## Mycolicibacterium smegmatis MmcI protein (MSMEG_6907)

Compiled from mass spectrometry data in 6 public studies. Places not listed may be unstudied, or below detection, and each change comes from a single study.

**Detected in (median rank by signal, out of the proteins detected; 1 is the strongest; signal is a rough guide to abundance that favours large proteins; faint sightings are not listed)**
- cultured cells | no. 390 of 3200 (6 studies, 180 to 690)

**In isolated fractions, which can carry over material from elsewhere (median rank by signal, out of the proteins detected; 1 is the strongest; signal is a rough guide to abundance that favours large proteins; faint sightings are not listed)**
- cultured cells, ribosomes | no. 870 of 3100 (1 study)

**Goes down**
- cell lysates of Mycolicibacterium smegmatis mc2155 cultured in Sauton's medium without zinc supplementation; ΔaltRP deletion vs ΔaltRP complemented with the altRP operon, zinc-limited: 1.7× (n=5)